Aedes aegypti Uncharacterized protein (5572347)

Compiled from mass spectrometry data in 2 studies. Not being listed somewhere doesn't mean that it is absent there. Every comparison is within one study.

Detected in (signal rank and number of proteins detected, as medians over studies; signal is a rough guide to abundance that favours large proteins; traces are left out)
embryo (Aedes aegypti with Wolbachia pipientis): #640 of 1000 (1 study)
midgut: #1100 of 2900 (1 study)
testis (Aedes aegypti with Wolbachia pipientis): #1500 of 2400 (1 study)